== PA0623 Probable bacteriophage protein in Pseudomonas aeruginosa [Q9I5S9] ==

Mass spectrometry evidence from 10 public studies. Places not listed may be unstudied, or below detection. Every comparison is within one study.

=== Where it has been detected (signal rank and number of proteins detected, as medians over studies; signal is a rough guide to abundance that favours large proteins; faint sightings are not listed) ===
- cultured cells; no. 2000 of 3500 (6 studies, 970 to 2700)
- cultured cells (Pseudomonas aeruginosa with Pseudomonas phage WCHPA-P1); no. 2000 of 3400 (1 study)
- cultured cells (Pseudomonas aeruginosa with Pseudomonas phage phiKZ); no. 2000 of 3300 (1 study)

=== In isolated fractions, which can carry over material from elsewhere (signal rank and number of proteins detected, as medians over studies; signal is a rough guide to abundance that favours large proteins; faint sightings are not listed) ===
- cultured cells, extracellular vesicles; no. 42 of 1500 (2 studies, 13 to 70)
- cultured cells, culture medium; no. 140 of 590 (1 study)

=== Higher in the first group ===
- Pseudomonas aeruginosa clinical isolate LESlike1 grown in cation-adjusted Mueller-Hinton broth; hydrogen peroxide (2 h) vs untreated 2 h control: 11× (n=4)